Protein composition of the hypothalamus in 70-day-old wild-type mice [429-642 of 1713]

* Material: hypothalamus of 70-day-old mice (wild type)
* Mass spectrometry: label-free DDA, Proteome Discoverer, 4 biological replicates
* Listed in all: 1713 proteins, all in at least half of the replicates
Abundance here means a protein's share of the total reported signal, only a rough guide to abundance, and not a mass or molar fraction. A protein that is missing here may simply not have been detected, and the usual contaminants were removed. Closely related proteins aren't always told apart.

| rank | symbol | accession | protein | share (ppm) |
| --- | --- | --- | --- | --- |
| 429 | Ndufa9 | Q9DC69 | NADH dehydrogenase [ubiquinone] 1 alpha subcomplex subunit 9, mitochondrial | 350 |
| 430 | Lsamp | Q8BLK3 | Limbic system-associated membrane protein | 350 |
| 431 | Lmna | P48678 | Prelamin-A/C | 350 |
| 432 | Rhob | P62746 | Rho-related GTP-binding protein RhoB | 350 |
| 433 | Crym | O54983 | Ketimine reductase mu-crystallin | 350 |
| 434 | Dnajc5 | P60904 | DnaJ homolog subfamily C member 5 | 350 |
| 435 | Phb2 | O35129 | Prohibitin-2 | 350 |
| 436 | Akr1a1 | Q9JII6 | Aldo-keto reductase family 1 member A1 | 350 |
| 437 | Sirpa | P97797 | Tyrosine-protein phosphatase non-receptor type substrate 1 | 350 |
| 438 | Idh2 | P54071 | Isocitrate dehydrogenase [NADP], mitochondrial | 350 |
| 439 | Eef2 | P58252 | Elongation factor 2 | 340 |
| 440 | Cd200 | O54901 | OX-2 membrane glycoprotein | 340 |
| 441 | Add1 | Q9QYC0 | Alpha-adducin | 340 |
| 442 | Rtn4 | Q99P72 | Reticulon-4 | 340 |
| 443 | Rasal1 | Q9Z268 | RasGAP-activating-like protein 1 | 340 |
| 444 | Epb41l3 | Q9WV92 | Band 4.1-like protein 3 | 340 |
| 445 | Pcmt1 | P23506 | Protein-L-isoaspartate(D-aspartate) O-methyltransferase | 340 |
| 446 | Cct3 | P80318 | T-complex protein 1 subunit gamma | 340 |
| 447 | Gabra1 | P62812 | Gamma-aminobutyric acid receptor subunit alpha-1 | 340 |
| 448 | H2ac20 | Q64523 | Histone H2A type 2-C | 340 |
| 449 | Fasn | P19096 | Fatty acid synthase | 330 |
| 450 | Synj1 | Q8CHC4 | Synaptojanin-1 | 330 |
| 451 | Camk2d | Q6PHZ2 | Calcium/calmodulin-dependent protein kinase type II subunit delta | 330 |
| 452 | Ndufa2 | Q9CQ75 | NADH dehydrogenase [ubiquinone] 1 alpha subcomplex subunit 2 | 330 |
| 453 | Rab2a | P53994 | Ras-related protein Rab-2A | 330 |
| 454 | Hpca | P84075 | Neuron-specific calcium-binding protein hippocalcin | 330 |
| 455 | Gnai2 | P08752 | Guanine nucleotide-binding protein G(i) subunit alpha-2 | 330 |
| 456 | Cadm2 | Q8BLQ9 | Cell adhesion molecule 2 | 330 |
| 457 | Mal2 | Q8BI08 | Protein MAL2 | 330 |
| 458 | Cct8 | P42932 | T-complex protein 1 subunit theta | 330 |
| 459 | Gpm6b | P35803 | Neuronal membrane glycoprotein M6-b | 330 |
| 460 | Ptges3 | Q9R0Q7 | Prostaglandin E synthase 3 | 330 |
| 461 | Tceal3 | Q8R0A5 | Transcription elongation factor A protein-like 3 | 320 |
| 462 | H1-3 | P43277 | Histone H1.3 | 320 |
| 463 | Ndufb4 | Q9CQC7 | NADH dehydrogenase [ubiquinone] 1 beta subcomplex subunit 4 | 320 |
| 464 | Gpd2 | Q64521 | Glycerol-3-phosphate dehydrogenase, mitochondrial | 320 |
| 465 | St13 | Q99L47 | Hsc70-interacting protein | 320 |
| 466 | Gstp1 | P19157 | Glutathione S-transferase P 1 | 320 |
| 467 | Cfl2 | P45591 | Cofilin-2 | 320 |
| 468 | Cntn1 | P12960 | Contactin-1 | 310 |
| 469 | Map1a | Q9QYR6 | Microtubule-associated protein 1A | 310 |
| 470 | Ly6h | Q9WUC3 | Lymphocyte antigen 6H | 310 |
| 471 | Pdhx | Q8BKZ9 | Pyruvate dehydrogenase protein X component, mitochondrial | 310 |
| 472 | Ptprn2 | P80560 | Receptor-type tyrosine-protein phosphatase N2 | 310 |
| 473 | Hsph1 | Q61699 | Heat shock protein 105 kDa | 310 |
| 474 | Atp6v1f | Q9D1K2 | V-type proton ATPase subunit F | 310 |
| 475 | Ppa1 | Q9D819 | Inorganic pyrophosphatase | 310 |
| 476 | Ttyh1 | Q9D3A9 | Protein tweety homolog 1 | 310 |
| 477 | Arpc1a | Q9R0Q6 | Actin-related protein 2/3 complex subunit 1A | 310 |
| 478 | Ubqln2 | Q9QZM0 | Ubiquilin-2 | 310 |
| 479 | Pfn1 | P62962 | Profilin-1 | 310 |
| 480 | Arl8b | Q9CQW2 | ADP-ribosylation factor-like protein 8B | 300 |
| 481 | Psmb7 | P70195 | Proteasome subunit beta type-7 | 300 |
| 482 | Sdhb | Q9CQA3 | Succinate dehydrogenase [ubiquinone] iron-sulfur subunit, mitochondrial | 300 |
| 483 | Cdc42 | P60766 | Cell division control protein 42 homolog | 300 |
| 484 | Taldo1 | Q93092 | Transaldolase | 300 |
| 485 | Eif5a | P63242 | Eukaryotic translation initiation factor 5A-1 | 300 |
| 486 | Ndufb5 | Q9CQH3 | NADH dehydrogenase [ubiquinone] 1 beta subcomplex subunit 5, mitochondrial | 300 |
| 487 | Cmpk1 | Q9DBP5 | UMP-CMP kinase | 300 |
| 488 | Tspan2 | Q922J6 | Tetraspanin-2 | 300 |
| 489 | Hsd17b10 | O08756 | 3-hydroxyacyl-CoA dehydrogenase type-2 | 300 |
| 490 | Rab5a | Q9CQD1 | Ras-related protein Rab-5A | 300 |
| 491 | Arpc4 | P59999 | Actin-related protein 2/3 complex subunit 4 | 300 |
| 492 | Gls | D3Z7P3 | Glutaminase kidney isoform, mitochondrial | 300 |
| 493 | Uqcr10 | Q8R1I1 | Cytochrome b-c1 complex subunit 9 | 300 |
| 494 | Ctsd | P18242 | Cathepsin D | 300 |
| 495 | Skp1 | Q9WTX5 | S-phase kinase-associated protein 1 | 290 |
| 496 | Ap1b1 | O35643 | AP-1 complex subunit beta-1 | 290 |
| 497 | Calb1 | P12658 | Calbindin | 290 |
| 498 | Akr1b1 | P45376 | Aldo-keto reductase family 1 member B1 | 290 |
| 499 | Kif5b | Q61768 | Kinesin-1 heavy chain | 290 |
| 500 | Ube2m | P61082 | NEDD8-conjugating enzyme Ubc12 | 290 |
| 501 | Ndufs5 | Q99LY9 | NADH dehydrogenase [ubiquinone] iron-sulfur protein 5 | 290 |
| 502 | Tcp1 | P11983 | T-complex protein 1 subunit alpha | 290 |
| 503 | Acot13 | Q9CQR4 | Acyl-coenzyme A thioesterase 13 | 290 |
| 504 | Atp2b1 | G5E829 | Plasma membrane calcium-transporting ATPase 1 | 290 |
| 505 | Ranbp1 | P34022 | Ran-specific GTPase-activating protein | 290 |
| 506 | Eml2 | Q7TNG5 | Echinoderm microtubule-associated protein-like 2 | 290 |
| 507 | Idh1 | O88844 | Isocitrate dehydrogenase [NADP] cytoplasmic | 290 |
| 508 | Cct2 | P80314 | T-complex protein 1 subunit beta | 290 |
| 509 | Slc2a3 | P32037 | Solute carrier family 2, facilitated glucose transporter member 3 | 280 |
| 510 | Rps25 | P62852 | Small ribosomal subunit protein eS25 | 280 |
| 511 | Necap1 | Q9CR95 | Adaptin ear-binding coat-associated protein 1 | 280 |
| 512 | Gng4 | P50153 | Guanine nucleotide-binding protein G(I)/G(S)/G(O) subunit gamma-4 | 280 |
| 513 | Eif4a2 | P10630 | Eukaryotic initiation factor 4A-II | 280 |
| 514 | Hras | Q61411 | GTPase HRas | 280 |
| 515 | Scamp1 | Q8K021 | Secretory carrier-associated membrane protein 1 | 280 |
| 516 | Prkar2b | P31324 | cAMP-dependent protein kinase type II-beta regulatory subunit | 280 |
| 517 | Atp8a1 | P70704 | Phospholipid-transporting ATPase IA | 280 |
| 518 | Ndufb11 | O09111 | NADH dehydrogenase [ubiquinone] 1 beta subcomplex subunit 11, mitochondrial | 280 |
| 519 | Pcbp2 | Q61990 | Poly(rC)-binding protein 2 | 280 |
| 520 | Asrgl1 | Q8C0M9 | Isoaspartyl peptidase/L-asparaginase | 270 |
| 521 | Jam3 | Q9D8B7 | Junctional adhesion molecule C | 270 |
| 522 | Impa1 | O55023 | Inositol monophosphatase 1 | 270 |
| 523 | Etfb | Q9DCW4 | Electron transfer flavoprotein subunit beta | 270 |
| 524 | Pacs1 | Q8K212 | Phosphofurin acidic cluster sorting protein 1 | 270 |
| 525 | Slc1a4 | O35874 | Neutral amino acid transporter A | 270 |
| 526 | Pdxp | P60487 | Chronophin | 270 |
| 527 | Hnrnpa3 | Q8BG05 | Heterogeneous nuclear ribonucleoprotein A3 | 270 |
| 528 | Reep5 | Q60870 | Receptor expression-enhancing protein 5 | 270 |
| 529 | Eef1b | O70251 | Elongation factor 1-beta | 270 |
| 530 | Gnaz | O70443 | Guanine nucleotide-binding protein G(z) subunit alpha | 270 |
| 531 | Elob | P62869 | Elongin-B | 270 |
| 532 | Ndufb7 | Q9CR61 | NADH dehydrogenase [ubiquinone] 1 beta subcomplex subunit 7 | 260 |
| 533 | Nfasc | Q810U3 | Neurofascin | 260 |
| 534 | Wdr7 | Q920I9 | WD repeat-containing protein 7 | 260 |
| 535 | Hddc2 | Q3SXD3 | 5'-deoxynucleotidase HDDC2 | 260 |
| 536 | Gad1 | P48318 | Glutamate decarboxylase 1 | 260 |
| 537 | Gabarapl2 | P60521 | Gamma-aminobutyric acid receptor-associated protein-like 2 | 260 |
| 538 | Dpp6 | Q9Z218 | A-type potassium channel modulatory protein DPP6 | 260 |
| 539 | Csrp1 | P97315 | Cysteine and glycine-rich protein 1 | 260 |
| 540 | Timm9 | Q9WV98 | Mitochondrial import inner membrane translocase subunit Tim9 | 260 |
| 541 | Cadm1 | Q8R5M8 | Cell adhesion molecule 1 | 260 |
| 542 | Phyhipl | Q8BGT8 | Phytanoyl-CoA hydroxylase-interacting protein-like | 260 |
| 543 | Cacybp | Q9CXW3 | Calcyclin-binding protein | 250 |
| 544 | Rab6a | P35279 | Ras-related protein Rab-6A | 250 |
| 545 | Lmnb2 | P21619 | Lamin-B2 | 250 |
| 546 | Nefh | P19246 | Neurofilament heavy polypeptide | 250 |
| 547 | Auh | Q9JLZ3 | Methylglutaconyl-CoA hydratase, mitochondrial | 250 |
| 548 | Gmfb | Q9CQI3 | Glia maturation factor beta | 250 |
| 549 | Cadps | Q80TJ1 | Calcium-dependent secretion activator 1 | 250 |
| 550 | Ncald | Q91X97 | Neurocalcin-delta | 240 |
| 551 | Ube2l3 | P68037 | Ubiquitin-conjugating enzyme E2 L3 | 240 |
| 552 | Phf24 | Q80TL4 | PHD finger protein 24 | 240 |
| 553 | Ak4 | Q9WUR9 | Adenylate kinase 4, mitochondrial | 240 |
| 554 | Ahsa1 | Q8BK64 | Activator of 90 kDa heat shock protein ATPase homolog 1 | 240 |
| 555 | Hadha | Q8BMS1 | Trifunctional enzyme subunit alpha, mitochondrial | 240 |
| 556 | Pfkp | Q9WUA3 | ATP-dependent 6-phosphofructokinase, platelet type | 240 |
| 557 | Usp5 | P56399 | Ubiquitin carboxyl-terminal hydrolase 5 | 240 |
| 558 | Alcam | Q61490 | CD166 antigen | 240 |
| 559 | Gna13 | P27601 | Guanine nucleotide-binding protein subunit alpha-13 | 240 |
| 560 | Nlgn3 | Q8BYM5 | Neuroligin-3 | 240 |
| 561 | Sfxn1 | Q99JR1 | Sideroflexin-1 | 240 |
| 562 | Ptpa | P58389 | Serine/threonine-protein phosphatase 2A activator | 240 |
| 563 | Cadm3 | Q99N28 | Cell adhesion molecule 3 | 230 |
| 564 | Atp1b3 | P97370 | Sodium/potassium-transporting ATPase subunit beta-3 | 230 |
| 565 | Cnrip1 | Q5M8N0 | CB1 cannabinoid receptor-interacting protein 1 | 230 |
| 566 | Thnsl1 | Q8BH55 | Threonine synthase-like 1 | 230 |
| 567 | Capzb | P47757 | F-actin-capping protein subunit beta | 230 |
| 568 | Pc | Q05920 | Pyruvate carboxylase, mitochondrial | 230 |
| 569 | Ndufv3 | Q8BK30 | NADH dehydrogenase [ubiquinone] flavoprotein 3, mitochondrial | 230 |
| 570 | Cndp2 | Q9D1A2 | Cytosolic non-specific dipeptidase | 230 |
| 571 | Camk2g | Q923T9 | Calcium/calmodulin-dependent protein kinase type II subunit gamma | 230 |
| 572 | Wdr37 | Q8CBE3 | WD repeat-containing protein 37 | 230 |
| 573 | Vps35 | Q9EQH3 | Vacuolar protein sorting-associated protein 35 | 230 |
| 574 | Psmc2 | P46471 | 26S proteasome regulatory subunit 7 | 230 |
| 575 | Dctn2 | Q99KJ8 | Dynactin subunit 2 | 230 |
| 576 | Cd9 | P40240 | CD9 antigen | 230 |
| 577 | Cct5 | P80316 | T-complex protein 1 subunit epsilon | 230 |
| 578 | Fxyd6 | Q9D164 | FXYD domain-containing ion transport regulator 6 | 230 |
| 579 | Prrt2 | E9PUL5 | Proline-rich transmembrane protein 2 | 230 |
| 580 | Ndufa5 | Q9CPP6 | NADH dehydrogenase [ubiquinone] 1 alpha subcomplex subunit 5 | 230 |
| 581 | Ppp2cb | P62715 | Serine/threonine-protein phosphatase 2A catalytic subunit beta isoform | 220 |
| 582 | Scg5 | P12961 | Neuroendocrine protein 7B2 | 220 |
| 583 | Slc4a10 | Q5DTL9 | Sodium-driven chloride bicarbonate exchanger | 220 |
| 584 | Rps3 | P62908 | Small ribosomal subunit protein uS3 | 220 |
| 585 | Ppid | Q9CR16 | Peptidyl-prolyl cis-trans isomerase D | 220 |
| 586 | Psmb6 | Q60692 | Proteasome subunit beta type-6 | 220 |
| 587 | Pafah1b2 | Q61206 | Platelet-activating factor acetylhydrolase IB subunit alpha2 | 220 |
| 588 | Rad23b | P54728 | UV excision repair protein RAD23 homolog B | 220 |
| 589 | Etfa | Q99LC5 | Electron transfer flavoprotein subunit alpha, mitochondrial | 220 |
| 590 | Cds2 | Q99L43 | Phosphatidate cytidylyltransferase 2 | 220 |
| 591 | Nrcam | Q810U4 | Neuronal cell adhesion molecule | 220 |
| 592 | Nif3l1 | Q9EQ80 | NIF3-like protein 1 | 220 |
| 593 | Slc17a7 | Q3TXX4 | Vesicular glutamate transporter 1 | 220 |
| 594 | Prxl2a | Q9CYH2 | Peroxiredoxin-like 2A | 220 |
| 595 | Dynlrb1 | P62627 | Dynein light chain roadblock-type 1 | 220 |
| 596 | Hadhb | Q99JY0 | Trifunctional enzyme subunit beta, mitochondrial | 220 |
| 597 | Dnaja2 | Q9QYJ0 | DnaJ homolog subfamily A member 2 | 220 |
| 598 | C1qbp | O35658 | Complement component 1 Q subcomponent-binding protein, mitochondrial | 220 |
| 599 | Cdk5 | P49615 | Cyclin-dependent kinase 5 | 220 |
| 600 | Nipsnap1 | O55125 | Protein NipSnap homolog 1 | 220 |
| 601 | Ppp1cb | P62141 | Serine/threonine-protein phosphatase PP1-beta catalytic subunit | 220 |
| 602 | Gnai1 | B2RSH2 | Guanine nucleotide-binding protein G(i) subunit alpha-1 | 220 |
| 603 | Hnrnpu | Q8VEK3 | Heterogeneous nuclear ribonucleoprotein U | 210 |
| 604 | Mtch2 | Q791V5 | Mitochondrial carrier homolog 2 | 210 |
| 605 | Rplp2 | P99027 | Large ribosomal subunit protein P2 | 210 |
| 606 | Ndufa7 | Q9Z1P6 | NADH dehydrogenase [ubiquinone] 1 alpha subcomplex subunit 7 | 210 |
| 607 | Gpd1 | P13707 | Glycerol-3-phosphate dehydrogenase [NAD(+)], cytoplasmic | 210 |
| 608 | Psma4 | Q9R1P0 | Proteasome subunit alpha type-4 | 210 |
| 609 | Eef1a2 | P62631 | Elongation factor 1-alpha 2 | 210 |
| 610 | Scn2a | B1AWN6 | Sodium channel protein type 2 subunit alpha | 210 |
| 611 | Coro1c | Q9WUM4 | Coronin-1C | 210 |
| 612 | Tpm1 | P58771 | Tropomyosin alpha-1 chain | 210 |
| 613 | Aldh1l1 | Q8R0Y6 | Cytosolic 10-formyltetrahydrofolate dehydrogenase | 210 |
| 614 | Rps8 | P62242 | Small ribosomal subunit protein eS8 | 210 |
| 615 | Impact | O55091 | Protein IMPACT | 210 |
| 616 | Lgi1 | Q9JIA1 | Leucine-rich glioma-inactivated protein 1 | 210 |
| 617 | Pafah1b1 | P63005 | Platelet-activating factor acetylhydrolase IB subunit beta | 210 |
| 618 | Ncl | P09405 | Nucleolin | 200 |
| 619 | Acp1 | Q9D358 | Low molecular weight phosphotyrosine protein phosphatase | 200 |
| 620 | Psat1 | Q99K85 | Phosphoserine aminotransferase | 200 |
| 621 | Opa1 | P58281 | Dynamin-like GTPase OPA1, mitochondrial | 200 |
| 622 | Sncg | Q9Z0F7 | Gamma-synuclein | 200 |
| 623 | Ndufb8 | Q9D6J5 | NADH dehydrogenase [ubiquinone] 1 beta subcomplex subunit 8, mitochondrial | 200 |
| 624 | H1-4 | P43274 | Histone H1.4 | 200 |
| 625 | Kif5c | P28738 | Kinesin heavy chain isoform 5C | 200 |
| 626 | Rabggtb | P53612 | Geranylgeranyl transferase type-2 subunit beta | 200 |
| 627 | Dnm3 | Q8BZ98 | Dynamin-3 | 200 |
| 628 | Dync1h1 | Q9JHU4 | Cytoplasmic dynein 1 heavy chain 1 | 200 |
| 629 | Hp1bp3 | Q3TEA8 | Heterochromatin protein 1-binding protein 3 | 200 |
| 630 | Cplx1 | P63040 | Complexin-1 | 200 |
| 631 | Ahcy | P50247 | Adenosylhomocysteinase | 200 |
| 632 | Lancl2 | Q9JJK2 | LanC-like protein 2 | 200 |
| 633 | Abr | Q5SSL4 | Active breakpoint cluster region-related protein | 200 |
| 634 | Rpsa | P14206 | Small ribosomal subunit protein uS2 | 200 |
| 635 | Add2 | Q9QYB8 | Beta-adducin | 200 |
| 636 | Arpc2 | Q9CVB6 | Actin-related protein 2/3 complex subunit 2 | 200 |
| 637 | Myl6 | Q60605 | Myosin light polypeptide 6 | 200 |
| 638 | Maoa | Q64133 | Amine oxidase [flavin-containing] A | 200 |
| 639 | Dnajc6 | Q80TZ3 | Auxilin | 200 |
| 640 | Atox1 | O08997 | Copper transport protein ATOX1 | 200 |
| 641 | Camkv | Q3UHL1 | CaM kinase-like vesicle-associated protein | 200 |
| 642 | Psma6 | Q9QUM9 | Proteasome subunit alpha type-6 | 200 |